Mus musculus Ak3 GTP:AMP phosphotransferase AK3, mitochondrial (entries 1 to 237 of 474)

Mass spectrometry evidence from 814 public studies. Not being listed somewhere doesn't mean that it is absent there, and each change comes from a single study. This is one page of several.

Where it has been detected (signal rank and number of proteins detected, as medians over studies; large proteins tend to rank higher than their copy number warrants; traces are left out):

type II pneumocytes: rank 100 of 1600 (1 study)
gastric epithelial cells: rank 170 of 4400 (1 study)
reprogrammed hepatocytes: rank 160 of 3800 (1 study)
primary hepatocytes: rank 180 of 4900 (2 studies, 62 to 300)
KPK cells: rank 160 of 3700 (1 study)
hepatocytes: rank 170 of 3600 (6 studies, 68 to 340)
hepatoma cells: rank 280 of 8600 (1 study)
astrocytes: rank 260 of 6800 (2 studies, 230 to 290)
kidney tubules: rank 250 of 6100 (2 studies, 220 to 270)
orthotopic ovarian tumor: rank 100 of 930 (1 study)
adipose tissue: rank 300 of 6500 (1 study)
brown adipose tissue: rank 230 of 3800 (12 studies, middle half 200 to 270)
midbrain: rank 280 of 5100 (1 study)
colon epithelium (Mus musculus with Citrobacter rodentium): rank 310 of 6300 (1 study)
brain endothelial cells: rank 220 of 3100 (7 studies, 190 to 470)
sublingual gland: rank 240 of 3900 (1 study)
visceral adipose tissue: rank 320 of 6300 (2 studies, 270 to 360)
gonadal white adipocytes: rank 350 of 7600 (1 study)
glomeruli: rank 400 of 9700 (1 study)
liver: rank 270 of 4300 (99 studies, middle half 210 to 370)
small intestine epithelium: rank 280 of 4200 (2 studies, 200 to 370)
alveolar type 2 cells: rank 270 of 3700 (1 study)
epididymal white adipose tissue: rank 310 of 4800 (5 studies, 210 to 460)
trachea: rank 160 of 1300 (1 study)
colon epithelial cells: rank 310 of 4700 (5 studies, 140 to 2600)
kidney: rank 320 of 4600 (29 studies, middle half 270 to 390)
intestinal epithelial cells: rank 410 of 7300 (1 study)
subcutaneous adipose tissue: rank 380 of 6200 (2 studies, 370 to 390)
distal colon: rank 380 of 6000 (1 study)
left ventricle: rank 350 of 4700 (6 studies, 290 to 590)
stomach: rank 470 of 7700 (3 studies, 460 to 610)
circle of Willis: rank 350 of 4000 (1 study)
submandibular gland: rank 350 of 3900 (1 study)
right ventricle: rank 400 of 4800 (4 studies, 300 to 590)
intestine: rank 520 of 7600 (3 studies, 500 to 690)
subcutaneous white adipose tissue: rank 480 of 6100 (3 studies, 340 to 620)
ventral tegmental area: rank 360 of 3200 (1 study)
glomerulus: rank 410 of 4200 (5 studies, 170 to 810)
proximal colon: rank 500 of 5900 (1 study)
heart: rank 380 of 3400 (37 studies, middle half 310 to 480)
intestinal organoids: rank 460 of 4600 (3 studies, 400 to 510)
pancreas: rank 360 of 2700 (5 studies, 160 to 630)
pancreatic cancer cells: rank 590 of 7100 (1 study)
mesangial cells: rank 420 of 3500 (1 study)
ovary: rank 590 of 6900 (2 studies, 560 to 620)
AML12 cells: rank 460 of 4100 (3 studies, 380 to 520)
gonadal adipose tissue: rank 580 of 6400 (1 study)
cortical GFP-negative cells: rank 450 of 3900 (2 studies, 440 to 470)
splenic red pulp macrophages: rank 580 of 6400 (1 study)
heart infarct border zone: rank 390 of 2900 (1 study)
large intestine: rank 630 of 7300 (1 study)
sciatic nerve: rank 600 of 6400 (5 studies, 280 to 1200)
colon enterocytes: rank 290 of 1500 (1 study)
cortical cultures: rank 500 of 4200 (1 study)
heart left ventricle: rank 390 of 2500 (8 studies, middle half 290 to 500)
left atrium: rank 570 of 5300 (2 studies, 550 to 600)
lung: rank 560 of 5000 (21 studies, middle half 470 to 730)
Y1 cells: rank 460 of 3400 (1 study)
peritoneal macrophages: rank 670 of 6800 (1 study)
hippocampal neurons: rank 700 of 7300 (2 studies, 640 to 760)
prefrontal cortex: rank 620 of 5600 (4 studies, 470 to 1200)
kidney cortex: rank 340 of 1700 (2 studies, 330 to 360)
renal proximal tubule cells: rank 380 of 2000 (1 study)
right atrium: rank 630 of 5500 (2 studies, 610 to 660)
aorta: rank 450 of 2800 (6 studies, 300 to 870)
mixed forebrain culture: rank 500 of 3300 (1 study)
intestinal crypts: rank 550 of 4100 (1 study)
skin fibroblasts: rank 640 of 5400 (1 study)
KP-1 cells: rank 530 of 3600 (1 study)
dorsal root ganglion: rank 790 of 7900 (3 studies, 440 to 1000)
extensor digitorum longus muscle: rank 540 of 3400 (2 studies, 510 to 570)
ileum: rank 570 of 3800 (2 studies, 530 to 620)
colon absorptive progenitor cells: rank 380 of 1600 (1 study)
forebrain: rank 640 of 4700 (2 studies, 340 to 940)
paw skin: rank 800 of 6900 (2 studies, 590 to 1000)
hematopoietic stem cells: rank 690 of 5100 (2 studies, 560 to 820)
small intestine: rank 750 of 6000 (2 studies, 650 to 860)
cortical astrocytes: rank 600 of 3900 (2 studies, 560 to 650)
cardiomyocytes: rank 390 of 1600 (4 studies, 160 to 580)
cecum: rank 640 of 4200 (1 study)
pancreatic cancer organoids: rank 700 of 5100 (1 study)
jejunum: rank 660 of 4500 (4 studies, 420 to 3200)
diaphragm: rank 770 of 6100 (1 study)
muscle-tendon junction: rank 580 of 3400 (1 study)
C2C12 myotubes: rank 620 of 3700 (4 studies, 330 to 1400)
kidney glomerulus: rank 960 of 8800 (1 study)
lung fibroblasts: rank 880 of 7100 (1 study)
thymus: rank 930 of 7800 (3 studies, 890 to 1100)
spinal cord stem cell cultures: rank 730 of 4900 (1 study)
liver-recruited macrophages: rank 710 of 4600 (1 study)
C2C12 cells: rank 820 of 6100 (2 studies, 770 to 870)
kidney medullary cells: rank 680 of 4200 (1 study)
B16-F10 cells: rank 930 of 7400 (1 study)
skeletal muscle fibers: rank 470 of 1800 (1 study)
middle cerebral artery: rank 360 of 1100 (1 study)
pancreatic epithelial cells: rank 810 of 5400 (1 study)
prostate: rank 620 of 3100 (2 studies, 550 to 690)
soleus muscle: rank 720 of 4200 (7 studies, 490 to 1100)
peritoneal mast cells: rank 760 of 4700 (1 study)
sperm: rank 730 of 4200 (3 studies, 480 to 1200)
kidney (Mus musculus with Mouse kidney parvovirus): rank 520 of 2100 (1 study)
cortical cultures (Mus musculus with Human alphaherpesvirus 1): rank 730 of 4100 (1 study)
colon crypt stem cells: rank 460 of 1600 (1 study)
dorsal root ganglion macrophages: rank 500 of 1900 (1 study)
embryo head: rank 1000 of 7400 (1 study)
bEnd.3 cells: rank 860 of 5300 (2 studies, 800 to 910)
colon: rank 680 of 3300 (12 studies, middle half 420 to 810)
peritoneal exudate cells: rank 820 of 4700 (1 study)
small cell lung cancer cells: rank 900 of 5700 (1 study)
Paneth cells: rank 810 of 4600 (1 study)
primary neurons: rank 1200 of 9200 (1 study)
Paneth cells (Mus musculus with Salmonella enterica): rank 820 of 4600 (1 study)
colonic mucus: rank 470 of 1500 (1 study)
bone marrow-derived dendritic cells: rank 620 of 2600 (1 study)
aortic arch: rank 550 of 1900 (2 studies, 450 to 640)
cerebellum: rank 750 of 3600 (11 studies, middle half 670 to 990)
colon secretory progenitor cells: rank 420 of 1100 (1 study)
glomerular endothelial cells: rank 800 of 4000 (1 study)
liver sinusoidal endothelial cells: rank 1000 of 6500 (1 study)
brain: rank 840 of 4400 (45 studies, middle half 750 to 1000)
muscle: rank 750 of 3500 (2 studies, 700 to 800)
cortico-hippocampal neurons: rank 790 of 3800 (1 study)
spleen: rank 1000 of 6600 (11 studies, middle half 830 to 1500)
cardiac outflow tract: rank 1000 of 6200 (1 study)
colon (Mus musculus with Citrobacter rodentium): rank 890 of 4700 (1 study)
spinal cord: rank 740 of 3300 (5 studies, 580 to 1500)
flexor digitorum brevis muscle: rank 530 of 1700 (1 study)
hypothalamus: rank 820 of 3900 (9 studies, middle half 570 to 940)
J774A.1 cells: rank 1000 of 5900 (1 study)
thoracic aorta: rank 870 of 4400 (2 studies, 420 to 1300)
neural retina: rank 1000 of 6200 (2 studies, 870 to 1200)
hippocampus: rank 860 of 4200 (44 studies, middle half 640 to 1100)
bone marrow inflammatory monocytes: rank 1100 of 6700 (1 study)
pancreatic islets: rank 1000 of 5700 (6 studies, 750 to 1800)
Hepa 1-6 cells: rank 1100 of 6100 (2 studies, 910 to 1200)
bone marrow-derived dendritic cells (Mus musculus with Murine coronavirus): rank 690 of 2600 (1 study)
mIMCD-3 cells: rank 970 of 5100 (2 studies, 660 to 1300)
MEF cells: rank 980 of 5100 (1 study)
thalamus: rank 990 of 5200 (2 studies, 890 to 1100)
fibroblasts: rank 1100 of 6400 (2 studies)
cultured hippocampal neurons: rank 930 of 4400 (1 study)
neural stem cells: rank 890 of 4000 (3 studies, 280 to 1800)
abscess interface (Mus musculus with Staphylococcus aureus): rank 660 of 2200 (1 study)
blood basophils: rank 860 of 3700 (1 study)
frontal cortex: rank 930 of 4200 (3 studies, 580 to 1200)
lung adenocarcinoma cells: rank 1100 of 5500 (1 study)
medial prefrontal cortex: rank 700 of 2400 (1 study)
femur: rank 1100 of 6200 (1 study)
B16 cells: rank 1100 of 5600 (1 study)
pelvis: rank 1100 of 6100 (1 study)
natural killer cells: rank 980 of 4600 (2 studies, 660 to 1300)
striatum: rank 990 of 4700 (11 studies, middle half 760 to 1200)
spleen B cells: rank 1100 of 5900 (2 studies, 1100 to 1200)
cerebral cortex: rank 1000 of 4800 (14 studies, middle half 810 to 1200)
small mesenteric artery: rank 480 of 1100 (1 study)
forepaw: rank 860 of 3500 (1 study)
microglia: rank 1100 of 6000 (9 studies, middle half 900 to 1500)
iKras PDAC cells: rank 1100 of 5100 (1 study)
lymph node fibroblastic reticular cells: rank 770 of 2800 (1 study)
motor cortex: rank 670 of 2100 (1 study)
forearm bone: rank 1200 of 6400 (1 study)
cortex: rank 980 of 4200 (3 studies, 380 to 1100)
skeletal muscle: rank 870 of 3200 (16 studies, middle half 640 to 1100)
CD4+ T cells: rank 1300 of 7100 (7 studies, 930 to 1400)
bone marrow-derived macrophages: rank 1100 of 5600 (10 studies, middle half 850 to 1700)
back skin: rank 930 of 3600 (1 study)
gastrocnemius muscle: rank 850 of 3100 (6 studies, 690 to 1500)
spinal cord neural stem cells: rank 1100 of 5400 (1 study)
Ba/F3 cells: rank 1100 of 4900 (3 studies, 1100 to 1400)
preCFU-E bone marrow progenitors: rank 1100 of 4400 (1 study)
pancreatic ductal adenocarcinoma xenograft (Homo sapiens with Mus musculus): rank 850 of 2800 (1 study)
cultured microglia: rank 1400 of 7000 (1 study)
preosteoclasts: rank 1200 of 5600 (1 study)
LLC cells: rank 1200 of 5500 (1 study)
macrophages: rank 1200 of 5500 (2 studies, 940 to 1500)
lacrimal gland: rank 630 of 1500 (1 study)
back skin dermis: rank 720 of 1900 (1 study)
tendon: rank 900 of 3000 (2 studies, 470 to 1300)
aortic root: rank 820 of 2400 (1 study)
lymph node T cells: rank 1400 of 7000 (1 study)
bone marrow: rank 1100 of 4400 (4 studies, 1100 to 1400)
rectus femoris muscle: rank 870 of 2700 (1 study)
tibialis anterior muscle: rank 740 of 2000 (3 studies, 550 to 850)
spleen T cells: rank 970 of 3300 (1 study)
Neuro-2a cells: rank 1200 of 5200 (4 studies, 960 to 1900)
testis: rank 1200 of 5200 (9 studies, middle half 970 to 1800)
inhibitory forebrain neurons: rank 1100 of 3800 (1 study)
mast cells: rank 1400 of 6600 (1 study)
nucleus accumbens: rank 740 of 1900 (3 studies, 530 to 1000)
olfactory bulb: rank 1000 of 3600 (3 studies, 520 to 1200)
superior mesenteric artery: rank 860 of 2400 (1 study)
ear dermis: rank 770 of 2000 (1 study)
preMegE bone marrow progenitors: rank 1100 of 4200 (1 study)
NIH-3T3 cells: rank 1200 of 4900 (7 studies, 1100 to 1700)
calvaria: rank 1200 of 4600 (1 study)
3T3-L1 adipocytes: rank 990 of 3000 (1 study)
Hoxb8-derived macrophages: rank 1200 of 4300 (1 study)
BV-2 cells: rank 1500 of 6100 (4 studies, 880 to 2400)
dentate gyrus: rank 1200 of 3800 (2 studies, 720 to 1600)
corpus callosum: rank 1300 of 5100 (2 studies)
cortical neurons: rank 1400 of 5500 (7 studies, 980 to 1700)
colon tuft cells: rank 540 of 830 (1 study)
CD8+ T cells: rank 1500 of 6600 (13 studies, middle half 1200 to 1900)
embryonic cerebral cortex: rank 1500 of 6200 (2 studies, 1200 to 1800)
posterior presomitic mesoderm: rank 1700 of 7400 (1 study)
suprachiasmatic nucleus: rank 750 of 1500 (1 study)
immortalized bone marrow-derived macrophages: rank 1300 of 4400 (5 studies, 1100 to 2700)
Purkinje cells: rank 1000 of 2600 (1 study)
lung tumor: rank 1400 of 5000 (2 studies, 1000 to 1800)
B cells: rank 1500 of 6000 (3 studies, 970 to 1800)
TtT/GF cells: rank 880 of 2000 (1 study)
cancer-associated fibroblasts: rank 1500 of 5500 (1 study)
heart endothelial cells: rank 570 of 820 (1 study)
immortalized macrophages: rank 1200 of 3400 (2 studies, 670 to 1700)
pericytes: rank 1400 of 5000 (1 study)
anterior presomitic mesoderm: rank 1800 of 7500 (1 study)
hippocampal CA pyramidal cell layer: rank 1300 of 3800 (1 study)
T cells: rank 1600 of 6100 (3 studies, 1500 to 2100)
activated splenocytes: rank 1500 of 5000 (1 study)
somites: rank 1800 of 7500 (1 study)
kidney abscess (Mus musculus with Staphylococcus aureus): rank 950 of 2100 (1 study)
hippocampal slice culture: rank 880 of 1800 (1 study)
retina: rank 1400 of 4500 (12 studies, middle half 1200 to 1600)
ventral mesencephalon: rank 800 of 1500 (1 study)
hematopoietic progenitor cells: rank 1700 of 6600 (1 study)
cortical thymic epithelial cells: rank 1100 of 2900 (1 study)
NCU10K cells: rank 1300 of 3600 (1 study)
cochlea: rank 770 of 1300 (1 study)
N9 microglia: rank 1700 of 6300 (1 study)
neural progenitor cells: rank 1400 of 4000 (2 studies, 530 to 2200)
saliva: rank 1100 of 2700 (1 study)
cortical neurons (Mus musculus with West Nile virus): rank 1500 of 4800 (1 study)
granulosa cells: rank 1200 of 3200 (1 study)
RAW264.7 cells: rank 1600 of 5100 (4 studies, 570 to 1800)
dentate gyrus granule cell layer: rank 1300 of 3700 (1 study)
marginal zone B cells: rank 1600 of 4900 (1 study)
splenic marginal zone B cells: rank 1600 of 4900 (1 study)